Staphylococcus aureus SAUSA300_2272, Activator of Hsp90 ATPase homologue 1/2-like C-terminal domain-containing protein

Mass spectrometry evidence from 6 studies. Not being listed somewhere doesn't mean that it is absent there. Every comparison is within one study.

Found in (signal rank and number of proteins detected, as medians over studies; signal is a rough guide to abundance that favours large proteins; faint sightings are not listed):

* cultured cells	#570 of 1400 (6 studies, 480 to 720)

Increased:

* cells of Staphylococcus aureus USA300 LAC grown in TSB | 16 h vs 3 h of growth | 1.6× (n=4)

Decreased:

* Staphylococcus aureus USA300 JE2 cultures in BHI broth | cefazolin (16 µg/mL) vs untreated | 2.5× (n=3)
* Staphylococcus aureus JE2 (MRSA) cultures grown on agar | growth in milk vs growth on bovine serum | 1.7× (n=5)

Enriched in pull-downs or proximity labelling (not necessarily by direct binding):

* Staphylococcus aureus USA300 Lac (JE2) cells, UV-irradiated, biotin-clicked and streptavidin-enriched | 3 µM L15 probe vs DMSO | 7× (n=4)
* Staphylococcus aureus USA300 Lac (JE2) cells, UV-irradiated, biotin-clicked and streptavidin-enriched | 6 µM L15 probe vs DMSO | 7.4× (n=4)